Title: PABP1 TurboID proximity labelling in Trypanosoma brucei bloodstream forms

Poly(A)-binding protein 1 (PABP1) binds the poly(A) tails of mRNAs in the cytoplasm of trypanosomes and links them to the translation initiation machinery. Here PABP1 was fused at its endogenous locus to the promiscuous biotin ligase TurboID, so that proteins coming near it get biotinylated. Biotinylated proteins were captured with streptavidin from bloodstream-form Trypanosoma brucei and compared with captures from untagged wild-type cells.

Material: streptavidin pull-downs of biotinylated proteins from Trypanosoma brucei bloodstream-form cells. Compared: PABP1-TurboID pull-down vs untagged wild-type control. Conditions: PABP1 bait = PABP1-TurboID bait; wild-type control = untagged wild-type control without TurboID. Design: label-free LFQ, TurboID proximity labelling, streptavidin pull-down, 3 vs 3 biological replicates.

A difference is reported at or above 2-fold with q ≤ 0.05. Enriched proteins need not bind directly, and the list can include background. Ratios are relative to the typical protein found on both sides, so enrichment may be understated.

Of 132 proteins compared, 88 were enriched.

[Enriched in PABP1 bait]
- elongation factor 2 (Tb927.10.4570): 160-fold, 3/3 agree
- heat shock protein 70 (Tb927.11.11330): 46-fold, 3/3 agree
- elongation factor 1-alpha (Tb927.10.2110): 17-fold, 3/3 agree
- enolase (Tb927.10.2890): 4.5-fold, 3/3 agree

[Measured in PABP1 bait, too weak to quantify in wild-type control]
- polyadenylate-binding protein 1 (Tb927.9.9290): 3/3 replicates
- Eukaryotic translation initiation factor 4E-4 (Tb927.6.1870): 3/3 replicates
- Eukaryotic translation initiation factor 4E-3 (Tb927.11.11770): 3/3 replicates
- hypothetical protein, conserved (Tb927.6.5010): 3/3 replicates
- eukaryotic translation initiation factor 4 gamma 3 (Tb927.8.4820): 3/3 replicates
- microtubule-associated protein 2 (Tb10.v4.0052): 3/3 replicates
- Eukaryotic translation initiation factor 4 gamma 5 (Tb927.8.4500): 3/3 replicates
- WD domain, G-beta repeat, putative (Tb927.4.960): 3/3 replicates
- hypothetical protein, conserved (Tb927.11.6440): 3/3 replicates
- CCR4-NOT transcription complex subunit 1 (Tb927.10.1510): 3/3 replicates
- NAK family pseudokinase, putative (Tb927.9.6560): 3/3 replicates
- RNA-binding protein (Tb927.3.1030): 3/3 replicates
- alanine aminotransferase (Tb927.1.3950): 3/3 replicates
- PAB1-binding protein 1 (PBP1): 3/3 replicates
- p25-alpha, putative (Tb927.4.2740): 3/3 replicates
- Uncharacterized protein (Tb927.1.3070): 3/3 replicates
- eukaryotic translation initiation factor 4 gamma 4 (Tb927.11.10560): 3/3 replicates
- calmodulin (Tb927.11.13050): 3/3 replicates
- hypothetical protein, conserved (Tb927.8.2820): 3/3 replicates
- 4E-interacting protein, putative (Tb927.9.11050): 3/3 replicates
- tc40 antigen-like (Tb927.7.3980): 3/3 replicates
- GRAM domain containing protein, putative (Tb927.9.7110): 3/3 replicates
- zinc finger protein family member, putative (Tb927.11.1980): 3/3 replicates
- The ARF-like 2 binding protein BART, putative (Tb927.10.5810): 3/3 replicates
- hypothetical protein, conserved (Tb927.4.4580): 3/3 replicates
- zinc finger CCCH domain-containing protein 6, putative (Tb927.3.790): 3/3 replicates
- Acyl CoA binding protein, putative (Tb927.7.6770): 3/3 replicates
- protein phosphatase 2C, putative (Tb927.6.1800): 3/3 replicates
- Posterior and Ventral Edge protein 1 (Tb927.8.2030): 3/3 replicates
- hypothetical protein, conserved (Tb927.7.4120): 3/3 replicates
- pumilio/PUF RNA binding protein 6 (Tb927.10.11760): 3/3 replicates
- Present in the outer mitochondrial membrane proteome 28 (Tb927.4.1590): 3/3 replicates
- helicase, putative (Tb927.9.13610): 3/3 replicates
- N-terminal region of Chorein, a TM vesicle-mediated sorter/Integral peroxisomal membrane peroxin, putative (Tb927.8.5580): 3/3 replicates
- hypothetical protein, conserved (Tb927.11.14220): 3/3 replicates
- hypothetical protein, conserved (Tb927.9.12070): 3/3 replicates
- asparagine synthetase a, putative (Tb927.7.1110): 3/3 replicates
- eukaryotic translation initiation factor 5, putative (Tb927.10.2770): 3/3 replicates
- Eukaryotic initiation factor 4A-1 (Tb927.9.4680): 3/3 replicates
- Probable N6-adenine methyltransferase, putative (Tb927.7.6620): 3/3 replicates
- nucleosome assembly protein-like protein (Tb927.9.5730): 3/3 replicates
- hypothetical protein, conserved (Tb927.10.13800): 3/3 replicates
- zinc finger protein 2 (Tb927.11.14950): 3/3 replicates
- Component of motile flagella 3 (Tb927.5.2950): 3/3 replicates
- endo-beta-N-acetylglucosaminidase, putative (Tb927.9.3400): 3/3 replicates
- pre-RNA processing PIH1/Nop17, putative (Tb927.10.12860): 3/3 replicates
- pumillo RNA binding protein PUF1 (Tb927.10.4430): 3/3 replicates
- Present in the outer mitochondrial membrane proteome 2 (Tb927.9.2650): 3/3 replicates
- eukaryotic translation initiation factor 3 subunit a (Tb927.7.6090): 3/3 replicates
- Zinc finger CCCH domain-containing protein 8 (Tb927.3.5250): 3/3 replicates
- hypothetical protein, conserved (Tb927.11.10540): 3/3 replicates
- Mitochondrial import receptor subunit ATOM69 (Tb927.11.11460): 3/3 replicates
- RNA-binding protein, putative (Tb927.9.12360): 3/3 replicates
- Major vault protein (Tb927.5.4460): 3/3 replicates
- chaperone protein DnaJ, putative (Tb927.10.5040): 3/3 replicates
- small GTPase (Tb927.11.15030): 3/3 replicates
- eukaryotic release factor 3, putative (Tb927.11.6160): 3/3 replicates
- ubiquitin-activating enzyme E1, putative (Tb927.9.12650): 3/3 replicates
- G5-interacting protein (Tb927.11.14590): 3/3 replicates
- 5-AMP-activated protein kinase catalytic subunit alpha, putative (Tb927.3.4560): 3/3 replicates
- Autophagy-related protein 24 (Tb927.9.13380): 3/3 replicates
- Serine/threonine-protein kinase NEK22, putative (Tb927.2.2120): 3/3 replicates
- Possible lysine decarboxylase, putative (Tb927.5.1460): 3/3 replicates
- RNA-binding protein 42 (RNA-binding motif protein 42) (Tb927.6.4440): 3/3 replicates
- hypothetical protein, conserved (Tb927.8.1500): 3/3 replicates
- Kinetoplastid-specific Protein Phosphatase 1 (Tb927.5.4380): 3/3 replicates
- RNA-binding protein, putative (Tb927.10.11270): 3/3 replicates
- Rtr1/RPAP2 family, putative (Tb927.10.2180): 3/3 replicates
- zinc finger protein family member, putative (Tb927.9.9520): 3/3 replicates
- zinc finger protein family member, putative (Tb927.9.9450): 3/3 replicates
- Putative Phosphatase/Protein of unknown function DUF89, putative (Tb927.7.5210): 3/3 replicates
- Stumpy formation signalling pathway protein, putative (Tb927.9.4080): 3/3 replicates
- hypothetical protein, conserved (Tb927.11.6430): 3/3 replicates
- Double RNA binding domain protein 3 (Tb927.9.8740): 3/3 replicates
- ZFP family member, putative (Tb927.3.740): 3/3 replicates
- Eukaryotic translation initiation factor 4E-1 (Tb927.11.2260): 3/3 replicates
- zinc finger protein family member, putative (Tb927.10.5250): 3/3 replicates
- ATP-dependent DEAD/H RNA helicase, putative (Tb927.9.12510): 3/3 replicates
- Roadblock/LC7 domain containing protein, putative (Tb927.11.16540): 3/3 replicates
- Present in the outer mitochondrial membrane proteome 10 (Tb927.11.13180): 3/3 replicates
- Uncharacterized protein (Tb927.11.1840): 3/3 replicates
- calcium/calmodulin-dependent protein kinase, putative (Tb927.9.2140): 3/3 replicates
- ras-like small GTPase, putative (Tb927.5.4500): 3/3 replicates
- S-adenosylmethionine decarboxylase proenzyme (Tb927.6.4410): 3/3 replicates

PABP1 itself, the cap-binding proteins eIF4E4 and eIF4E3, the scaffolds eIF4G3 and eIF4G5, and the deadenylase scaffold CCR4-NOT subunit 1 were detected only with the tagged bait, in line with a poly(A)–cap translation complex. The largest fold changes belong to very abundant cytoplasmic proteins such as elongation factor 2, HSP70 and elongation factor 1-alpha; because PABP1 is spread throughout the cytoplasm, these are probably labelled as bystanders rather than true partners.